Phosphorylation sites in the brain of P301S (PS19) tauopathy mice compared with wild-type mice (1 to 142 of 284)

PS19 mice carry a transgene for human tau with the P301S mutation, which causes frontotemporal dementia in people. The mice develop hyperphosphorylated, aggregated tau and neurodegeneration. Phosphopeptides were enriched from the anterior left brain hemisphere of transgenic and wild-type mice and compared by label-free mass spectrometry.

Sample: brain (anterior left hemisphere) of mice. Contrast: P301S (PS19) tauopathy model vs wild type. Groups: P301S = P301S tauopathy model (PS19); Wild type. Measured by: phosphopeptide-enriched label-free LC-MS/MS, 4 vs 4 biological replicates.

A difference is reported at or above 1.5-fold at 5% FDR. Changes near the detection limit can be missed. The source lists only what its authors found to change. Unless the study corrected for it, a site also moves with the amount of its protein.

Of 428 phosphorylation sites tested, 194 were higher and 90 lower in “P301S” than in “Wild type”.

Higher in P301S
gene name	site	protein id	fold
Map2	T1620 and/or T1623	P20357	6.9x
Syn1	S684	O88935	4.6x
Cadps2	S61 and/or S68	Q8BYR5	4.3x
Agfg1	T177	Q8K2K6	4.3x
Slc7a8	S18	Q9QXW9	4x
Rab11fip5	S278	Q8R361	3.9x
Dnm3	S763 and/or S767	Q8BZ98	3.8x
Syn1	S666	O88935	3.8x
Tppp	S159	Q7TQD2	3.7x
Mtmr1	S47	Q9Z2C4	3.6x
Agfg1	S293	Q8K2K6	3.6x
Lrrc7	T865	Q80TE7	3.5x
Map2	T1596	P20357	3.5x
Apba1	S372 and/or T375	B2RUJ5	3.4x
Klc2	S550	O88448	3.4x
Dpysl3	T514	Q62188	3.1x
Prrt3	S920	Q6PE13	3x
Pclo	S2288	Q9QYX7	2.9x
Synj1	S1175	Q8CHC4	2.8x
Dagla	T1025	Q6WQJ1	2.8x
Ank2	S1722	Q8C8R3	2.7x
Cracdl	S113	E9Q3M9	2.7x
Slc7a2	S645	P18581	2.7x
Rap1gap	S484	A2ALS5	2.7x
Pacsin1	S343 and/or S346	Q61644	2.6x
Brsk1	S399	Q5RJI5	2.6x
Map2	T1650	P20357	2.6x
Nyap2	T535	Q8BM65	2.6x
Cnksr2	S767	Q80YA9	2.6x
Snap91	S600	Q61548	2.5x
Tprg1l	T34	Q9DBS2	2.5x
Shisa6	S392	Q3UH99	2.5x
Shisa6	S398	Q3UH99	2.5x
Brsk1	S443	Q5RJI5	2.4x
Syn3	S483	Q8JZP2	2.4x
Ank2	S3893	Q8C8R3	2.4x
Gabra1	T375	P62812	2.4x
Dpysl3	S541	Q62188	2.4x
Srcin1	S79	Q9QWI6	2.4x
Gja1	S365	P23242	2.3x
Afdn	S216	Q9QZQ1	2.3x
Rab11fip5	S176	Q8R361	2.3x
Ank2	T3890	Q8C8R3	2.3x
Crmp1	S542	P97427	2.3x
Cacna1e	S2054	Q61290	2.3x
Ankrd34a	S460	B2RW11	2.3x
Brsk2	S383	Q69Z98	2.3x
Ppp1r9b	S100	Q6R891	2.3x
Dpysl5	T509 and/or T514	Q9EQF6	2.2x
Tppp	S158	Q7TQD2	2.2x
Septin5	S327 and/or T336	Q9Z2Q6	2.2x
Syn3	S480	Q8JZP2	2.2x
Ccdc85a	S342	Q5SP85	2.2x
Mapk1	Y185	P63085	2.2x
Pacs1	S526	Q8K212	2.2x
Fmn2	S459	Q9JL04	2.2x
Mark1	S403	Q8VHJ5	2.2x
Dpysl5	S532	Q9EQF6	2.2x
Ampd2	S79	Q9DBT5	2.2x
C2cd2l	S631	Q80X80	2.2x
Map2	S739	P20357	2.2x
Cep170	S463	Q6A065	2.2x
Pitpnm1	S1236	O35954	2.2x
Gja1	S368	P23242	2.1x
Kcnb1	S457	Q03717	2.1x
Gabrg2	S381	P22723	2.1x
Map6	S687	Q7TSJ2	2.1x
Atat1	S276	Q8K341	2.1x
Numbl	S324	O08919	2.1x
Dnm1l	S616	Q8K1M6	2.1x
Srcin1	S233	Q9QWI6	2.1x

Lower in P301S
symbol	residue	protein id	fold
Hdgf	S165	P51859	5.8x
Nefh	S607 and/or S613	P19246	4x
Rap1gap	S542	A2ALS5	3.4x
Ccdc177	S229	Q3UHB8	3.4x
Ppme1	S243	Q8BVQ5	3.3x
Dlg2	S28	Q91XM9	3.2x
Camk2a	S272	P11798	3.2x
Ablim2	S364	Q8BL65	3x
Rtn3	S467	Q9ES97	2.9x
Ablim2	S365	Q8BL65	2.7x
Mff	S151	Q6PCP5	2.6x
Dmwd	S393	Q08274	2.5x
Stub1	S20	Q9WUD1	2.4x
Camk2a	T337	P11798	2.4x
Stk32c	S18	Q8QZV4	2.3x
Mbp	S144	P04370	2.3x
Camk2b	T400	P28652	2.3x
Srsf1	S199 and/or S201	Q6PDM2	2.3x
Pdap1	S60	Q3UHX2	2.3x
Sptbn1	S2164	Q62261	2.3x
Sptbn1	S2168	Q62261	2.2x
Sptbn1	S2160	Q62261	2.2x
Hdac2	S422 and/or S424	P70288	2.2x
Prkce	T710	P16054	2.1x
Mbp	S151	P04370	2.1x
Prp4k	S94	Q61136	2.1x
Rtn3	S596	Q9ES97	2x
Rtn3	S597	Q9ES97	2x
Map1a	S1133	Q9QYR6	1.9x
Ppp3cb	S472	P48453	1.9x
Basp1	S131	Q91XV3	1.9x
Eef1akmt1	S2	Q9CY45	1.9x
Nab2	S159 and/or S162	Q61127	1.9x
D430041D05Rik	S932	F6ZGR6	1.9x
Map1b	S1395	P14873	1.8x
Hook3	S238	Q8BUK6	1.8x
Tra2b	T201	P62996	1.8x
Trim2	S375	Q9ESN6	1.8x
Camk2a	S275	P11798	1.8x
Prkcg	T514	P63318	1.8x
Ube2o	S1196	Q6ZPJ3	1.8x
Lgalsl	S8	Q8VED9	1.8x
Tceal3	S120	Q8R0A5	1.8x
Anln	S653 and/or S656	Q8K298	1.8x
Rbm33	S243	Q9CXK9	1.8x
Unc13a	S249	Q4KUS2	1.8x
Ncl	S145	P09405	1.8x
Pde4a	S147	O89084	1.7x
Map1b	S1815	P14873	1.7x
Map1b	S934	P14873	1.7x
Arfgap1	S347	Q9EPJ9	1.7x
Rtn3	S230	Q9ES97	1.7x
Psd3	S1001	Q2PFD7	1.7x
Epb41l1	S544 and/or S546	Q9Z2H5	1.7x
Aak1	T618	Q3UHJ0	1.7x
Bclaf1	S395	Q8K019	1.7x
Prkacb	T198	P68181	1.7x
Ranbp3	S40	Q9CT10	1.7x
Prp4k	S143 and/or S145	Q61136	1.7x
Tekt4	S314	A0A3Q4EGQ7	1.7x
Rbm25	S672	B2RY56	1.7x
Git1	S397	Q68FF6	1.6x
Epb41l1	S677	Q9Z2H5	1.6x
Lgalsl	S4	Q8VED9	1.6x
Pclo	S1575	Q9QYX7	1.6x
Prkab1	S108	Q9R078	1.6x
Hdgfl3	S121	Q9JMG7	1.6x
Prkce	S729	P16054	1.6x
Ehd1	S456	Q9WVK4	1.6x
Arhgef7	S497	Q9ES28	1.6x
Srsf7	S212	Q8BL97	1.6x

Many of the higher sites lie on presynaptic and endocytic proteins, such as synapsin-1, dynamin-3, piccolo and synaptojanin-1, and on the dendritic microtubule protein MAP2. Lower sites include several on CaMKII alpha and beta, beta-II spectrin and myelin basic protein. These are site-level values that were not corrected for protein amount, so part of a change may come from a shift in the protein itself.